**Vitis vinifera VIT_17s0000g08890 (Cell division cycle protein 48-like)**

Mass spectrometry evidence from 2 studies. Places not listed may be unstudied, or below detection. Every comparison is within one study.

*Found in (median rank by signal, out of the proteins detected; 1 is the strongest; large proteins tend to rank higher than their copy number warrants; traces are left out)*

young leaf (Vitis vinifera with Grapevine red blotch virus); no. 600 of 2400 (1 study)
young leaf; no. 660 of 2400 (1 study)
berry mesocarp; no. 610 of 1400 (1 study)
leaf; no. 900 of 2900 (1 study)
leaf (Vitis vinifera with Grapevine red blotch virus); no. 930 of 3000 (1 study)
leaf petiole (Vitis vinifera with Grapevine red blotch virus); no. 1800 of 4000 (1 study)
leaf petiole; no. 2300 of 3900 (1 study)

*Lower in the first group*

veraison vs pre-veraison [berry mesocarp of Niagara Rosada grapevine]: 1.8-fold (n=3)